**KIAA1328 (Protein hinderin), Homo sapiens [Q86T90]**

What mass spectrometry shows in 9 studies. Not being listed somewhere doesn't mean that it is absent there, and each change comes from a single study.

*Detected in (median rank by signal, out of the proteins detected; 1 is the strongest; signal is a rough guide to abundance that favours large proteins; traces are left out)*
esophageal epithelium  rank 51 of 2500 (1 study)
decidua  rank 1000 of 1900 (1 study)
D283 Med cells  rank 5700 of 9600 (1 study)

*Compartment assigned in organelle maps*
centrosome  HEK293 cells

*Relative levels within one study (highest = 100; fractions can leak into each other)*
HCC1187 cells 100, BT-549 cells 78, SK-BR-3 cells 58, HCC1569 cells 54, down to HCC1937 cells 41

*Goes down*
12 h after enzymatic dissociation vs undissociated monolayer [human induced pluripotent stem cell-derived retinal pigment epithelium monolayers]: 1.8-fold (n=3)
48 h after enzymatic dissociation vs undissociated monolayer [human induced pluripotent stem cell-derived retinal pigment epithelium monolayers]: 1.7-fold (n=3)

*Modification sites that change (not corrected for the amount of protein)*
S273 phosphorylation (Q86T90): vvDD-IL2 vaccinia virus infection vs mock [human PANC-1 pancreatic carcinoma cells]: 1.6-fold lower (n=4)
S507 phosphorylation (Q86T90): kinase-dead DYRK1A(K188R)-SFB vs wild-type DYRK1A-SFB overexpression [human RPE-1 retinal pigment epithelial cells]: 1.5-fold lower (n=4)
S68 phosphorylation (Q86T90): 10% serum (10 min) vs untreated [human DLD-1 cells]: 3.2-fold higher (n=4)